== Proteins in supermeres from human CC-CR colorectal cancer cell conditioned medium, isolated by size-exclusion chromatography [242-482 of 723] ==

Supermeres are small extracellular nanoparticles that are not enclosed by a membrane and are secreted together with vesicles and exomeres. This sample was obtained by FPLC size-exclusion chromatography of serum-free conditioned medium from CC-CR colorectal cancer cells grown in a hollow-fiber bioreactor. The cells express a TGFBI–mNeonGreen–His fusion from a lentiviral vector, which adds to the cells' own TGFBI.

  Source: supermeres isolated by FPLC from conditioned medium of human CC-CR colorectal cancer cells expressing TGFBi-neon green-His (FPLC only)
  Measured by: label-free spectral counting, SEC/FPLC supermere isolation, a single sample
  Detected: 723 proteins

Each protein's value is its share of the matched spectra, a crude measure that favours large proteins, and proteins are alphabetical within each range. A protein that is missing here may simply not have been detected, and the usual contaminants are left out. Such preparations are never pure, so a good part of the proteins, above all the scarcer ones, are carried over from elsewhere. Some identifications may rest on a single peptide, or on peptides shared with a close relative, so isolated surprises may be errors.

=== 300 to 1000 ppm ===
  ACTBL2, Beta-actin-like protein 2
  ADAM22, Disintegrin and metalloproteinase domain-containing protein 22
  ADGRG6, Adhesion G-protein coupled receptor G6
  ADPRS, ADP-ribosylhydrolase ARH3
  ADSS2, Adenylosuccinate synthetase isozyme 2
  AK2, Adenylate kinase 2, mitochondrial
  ALAD, Delta-aminolevulinic acid dehydratase
  ANP32B, Acidic leucine-rich nuclear phosphoprotein 32 family member B
  ANXA3, Annexin A3
  ANXA5, Annexin A5
  APEX1, DNA repair nuclease/redox regulator APEX1
  API5, Apoptosis inhibitor 5
  AREG, Amphiregulin
  ARHGDIA, Rho GDP-dissociation inhibitor 1
  ARMT1, Damage-control phosphatase ARMT1
  ARPC2, Actin-related protein 2/3 complex subunit 2
  ARSA, Arylsulfatase A
  ATIC, Bifunctional purine biosynthesis protein ATIC
  ATRN, Attractin
  B3GNT2, N-acetyllactosaminide beta-1,3-N-acetylglucosaminyltransferase 2
  BLMH, Bleomycin hydrolase
  C1QBP, Complement component 1 Q subcomponent-binding protein, mitochondrial
  CA9, Carbonic anhydrase 9
  CAB39, Calcium-binding protein 39
  CALM1, Calmodulin-1
  CANX, Calnexin
  CAPG, Macrophage-capping protein
  CAPN2, Calpain-2 catalytic subunit
  CAPNS1, Calpain small subunit 1
  CD46, Membrane cofactor protein
  CDH1, Cadherin-1
  CFH, Complement factor H
  CHORDC1, Cysteine and histidine-rich domain-containing protein 1
  COPE, Coatomer subunit epsilon
  CORO1C, Coronin-1C
  CPPED1, Serine/threonine-protein phosphatase CPPED1
  CPQ, Carboxypeptidase Q
  CREG1, Protein CREG1
  CRELD1, Protein disulfide isomerase CRELD1
  CRYZ, Quinone oxidoreductase
  CS, Citrate synthase, mitochondrial
  CSE1L, Exportin-2
  CST3, Cystatin-C
  CTH, Cystathionine gamma-lyase
  CTNNB1, Catenin beta-1
  CTSH, Pro-cathepsin H
  CTSL, Procathepsin L
  CYCS, Cytochrome c
  DCPS, m7GpppX diphosphatase
  DDAH1, N(G),N(G)-dimethylarginine dimethylaminohydrolase 1
  DDX39B, Spliceosome RNA helicase DDX39B
  DTD1, D-aminoacyl-tRNA deacylase 1
  ECI1, Enoyl-CoA delta isomerase 1, mitochondrial
  EEF1A1, Elongation factor 1-alpha 1
  EEF1A2, Elongation factor 1-alpha 2
  EEF1G, Elongation factor 1-gamma
  EML2, Echinoderm microtubule-associated protein-like 2
  EPHA4, Ephrin type-A receptor 4
  EPHA7, Ephrin type-A receptor 7
  EPHB2, Ephrin type-B receptor 2
  EPHB4, Ephrin type-B receptor 4
  ERP44, Endoplasmic reticulum resident protein 44
  ERVMER34-1, Endogenous retroviral envelope protein HEMO
  EXTL2, Exostosin-like 2
  FABP1, Fatty acid-binding protein, liver
  FASN, Fatty acid synthase
  FDPS, Farnesyl pyrophosphate synthase
  FKBP4, Peptidyl-prolyl cis-trans isomerase FKBP4
  FN1, Fibronectin
  FNTA, Protein farnesyltransferase/geranylgeranyltransferase type-1 subunit alpha
  FTO, Alpha-ketoglutarate-dependent dioxygenase FTO
  FUT11, Alpha-(1,3)-fucosyltransferase 11
  GALNS, N-acetylgalactosamine-6-sulfatase
  GALNT3, Polypeptide N-acetylgalactosaminyltransferase 3
  GAS6, Growth arrest-specific protein 6
  GCHFR, GTP cyclohydrolase 1 feedback regulatory protein
  GCLC, Glutamate--cysteine ligase catalytic subunit
  GDA, Guanine deaminase
  GFUS, GDP-L-fucose synthase
  GLO1, Lactoylglutathione lyase
  GLOD4, Glyoxalase domain-containing protein 4
  GLUD1, Glutamate dehydrogenase 1, mitochondrial
  GM2A, Ganglioside GM2 activator
  GNPTG, N-acetylglucosamine-1-phosphotransferase subunit gamma
  GPX3, Glutathione peroxidase 3
  GRN, Progranulin
  GUSB, Beta-glucuronidase
  H2BC14, Histone H2B type 1-M
  H4C1, Histone H4
  H6PD, GDH/6PGL endoplasmic bifunctional protein
  HADH, Hydroxyacyl-coenzyme A dehydrogenase, mitochondrial
  HARS1, Histidine--tRNA ligase, cytoplasmic
  HDGF, Hepatoma-derived growth factor
  HK1, Hexokinase-1
  HMBS, Porphobilinogen deaminase
  HMGA1, High mobility group protein HMG-I/HMG-Y
  HMGB1, High mobility group protein B1
  HMOX2, Heme oxygenase 2
  HNRNPA1, Heterogeneous nuclear ribonucleoprotein A1
  HPRT1, Hypoxanthine-guanine phosphoribosyltransferase
  HSD17B4, Peroxisomal multifunctional enzyme type 2
  HSP90B1, Endoplasmin
  HSPA13, Heat shock 70 kDa protein 13
  HSPA4, Heat shock 70 kDa protein 4
  HSPE1, 10 kDa heat shock protein, mitochondrial
  HYOU1, Hypoxia up-regulated protein 1
  IAH1, Isoamyl acetate-hydrolyzing esterase 1 homolog
  ICAM1, Intercellular adhesion molecule 1
  IDE, Insulin-degrading enzyme
  IDUA, Alpha-L-iduronidase
  IPO9, Importin-9
  ISG15, Ubiquitin-like protein ISG15
  ISOC1, Isochorismatase domain-containing protein 1
  ISOC2, Isochorismatase domain-containing protein 2
  ISYNA1, Inositol-3-phosphate synthase 1
  KITLG, Kit ligand
  KPNA4, Importin subunit alpha-3
  KPNB1, Importin subunit beta-1
  KRT18, Keratin, type I cytoskeletal 18
  KRT19, Keratin, type I cytoskeletal 19
  KRT8, Keratin, type II cytoskeletal 8
  KYAT3, Kynurenine--oxoglutarate transaminase 3
  LAMA5, Laminin subunit alpha-5
  LAP3, Cytosol aminopeptidase
  LGALS3BP, Galectin-3-binding protein
  LHPP, Phospholysine phosphohistidine inorganic pyrophosphate phosphatase
  LMAN2, Vesicular integral-membrane protein VIP36
  LMNB2, Lamin-B2
  LY75, Lymphocyte antigen 75
  MACF1, Microtubule-actin cross-linking factor 1, isoforms 1/2/3/4/5
  MAN1B1, Endoplasmic reticulum mannosyl-oligosaccharide 1,2-alpha-mannosidase
  MAN2A2, Alpha-mannosidase 2x
  MAN2B2, Epididymis-specific alpha-mannosidase
  MAPRE1, Microtubule-associated protein RP/EB family member 1
  MAT2A, S-adenosylmethionine synthase isoform type-2
  MELTF, Melanotransferrin
  MGAT5, Alpha-1,6-mannosylglycoprotein 6-beta-N-acetylglucosaminyltransferase A
  MICB, MHC class I polypeptide-related sequence B
  MMP13, Collagenase 3
  MTAP, S-methyl-5'-thioadenosine phosphorylase
  MYH9, Myosin-9
  NAE1, NEDD8-activating enzyme E1 regulatory subunit
  NAGA, Alpha-N-acetylgalactosaminidase
  NANS, N-acetylneuraminate-9-phosphate synthase
  NECTIN1, Nectin-1
  NEO1, Neogenin
  NEU1, Sialidase-1
  NIBAN2, Protein Niban 2
  NIF3L1, NIF3-like protein 1
  NIPSNAP3A, Protein NipSnap homolog 3A
  NME3, Nucleoside diphosphate kinase 3
  NQO2, Ribosyldihydronicotinamide dehydrogenase [quinone]
  NRDC, Nardilysin
  NUDC, Nuclear migration protein nudC
  NUDT5, ADP-sugar pyrophosphatase
  OSMR, Oncostatin-M-specific receptor subunit beta
  OTUB1, Ubiquitin thioesterase OTUB1
  PA2G4, Proliferation-associated protein 2G4
  PABPC1, Polyadenylate-binding protein 1
  PAEP, Glycodelin
  PAFAH1B3, Platelet-activating factor acetylhydrolase IB subunit alpha1
  PAICS, Bifunctional phosphoribosylaminoimidazole carboxylase/phosphoribosylaminoimidazole succinocarboxamide synthetase
  PCBD1, Pterin-4-alpha-carbinolamine dehydratase
  PCMT1, Protein-L-isoaspartate(D-aspartate) O-methyltransferase
  PDXK, Pyridoxal kinase
  PEBP1, Phosphatidylethanolamine-binding protein 1
  PFAS, Phosphoribosylformylglycinamidine synthase
  PFDN2, Prefoldin subunit 2
  PGLS, 6-phosphogluconolactonase
  PGM2L1, Glucose 1,6-bisphosphate synthase
  PGM3, Phosphoacetylglucosamine mutase
  PITPNB, Phosphatidylinositol transfer protein beta isoform
  PLA2G15, Lysosomal phospholipase A and acyltransferase
  PLOD1, Procollagen-lysine,2-oxoglutarate 5-dioxygenase 1
  PLOD3, Multifunctional procollagen lysine hydroxylase and glycosyltransferase LH3
  PLXNB2, Plexin-B2
  PNPO, Pyridoxine-5'-phosphate oxidase
  POGLUT3, Protein O-glucosyltransferase 3
  POMGNT1, Protein O-linked-mannose beta-1,2-N-acetylglucosaminyltransferase 1
  PPME1, Protein phosphatase methylesterase 1
  PPP1CA, Serine/threonine-protein phosphatase PP1-alpha catalytic subunit
  PPP1R7, Protein phosphatase 1 regulatory subunit 7
  PPP2R1A, Serine/threonine-protein phosphatase 2A 65 kDa regulatory subunit A alpha isoform
  PPT1, Palmitoyl-protein thioesterase 1
  PRDX3, Thioredoxin-dependent peroxide reductase, mitochondrial
  PRDX4, Peroxiredoxin-4
  PROCR, Endothelial protein C receptor
  PSMD2, 26S proteasome non-ATPase regulatory subunit 2
  PTBP1, Polypyrimidine tract-binding protein 1
  PTMA, Prothymosin alpha
  PTPA, Serine/threonine-protein phosphatase 2A activator
  PUF60, Poly(U)-binding-splicing factor PUF60
  PVR, Poliovirus receptor
  QDPR, Dihydropteridine reductase
  QSOX2, Sulfhydryl oxidase 2
  RARS1, Arginine--tRNA ligase, cytoplasmic
  RBBP7, Histone-binding protein RBBP7
  RCC2, Protein RCC2
  REXO2, Oligoribonuclease, mitochondrial
  RNASET2, Ribonuclease T2
  RNH1, Ribonuclease inhibitor
  RPIA, Ribose-5-phosphate isomerase
  SEC23A, Protein transport protein Sec23A
  SEC23B, Protein transport protein Sec23B
  SEMA3B, Semaphorin-3B
  SEPHS1, Selenide, water dikinase 1
  SERPINB9, Serpin B9
  SGSH, N-sulphoglucosamine sulphohydrolase
  SGTA, Small glutamine-rich tetratricopeptide repeat-containing protein alpha
  SIL1, Nucleotide exchange factor SIL1
  SLC3A2, Amino acid transporter heavy chain SLC3A2
  SMPDL3A, Cyclic GMP-AMP phosphodiesterase SMPDL3A
  SMS, Spermine synthase
  SORD, Sorbitol dehydrogenase
  SSBP1, Single-stranded DNA-binding protein, mitochondrial
  STC2, Stanniocalcin-2
  STIP1, Stress-induced-phosphoprotein 1
  SUPT16H, FACT complex subunit SPT16
  TCN1, Transcobalamin-1
  TFG, Protein TFG
  TGFB1, Transforming growth factor beta-1 proprotein
  TIMP2, Metalloproteinase inhibitor 2
  TMOD3, Tropomodulin-3
  TPM3, Tropomyosin alpha-3 chain
  TUBA1C, Tubulin alpha-1C chain
  TUBB, Tubulin beta chain
  TXN, Thioredoxin
  TYMP, Thymidine phosphorylase
  UAP1, UDP-N-acetylhexosamine pyrophosphorylase
  UBA3, NEDD8-activating enzyme E1 catalytic subunit
  UBE2L3, Ubiquitin-conjugating enzyme E2 L3
  UGP2, UTP--glucose-1-phosphate uridylyltransferase
  ULBP2, UL16-binding protein 2
  VASN, Vasorin
  VBP1, Prefoldin subunit 3
  VCP, Transitional endoplasmic reticulum ATPase
  VPS26A, Vacuolar protein sorting-associated protein 26A
  XPO1, Exportin-1
  XRCC5, X-ray repair cross-complementing protein 5
  XRCC6, X-ray repair cross-complementing protein 6
  YBX1, Y-box-binding protein 1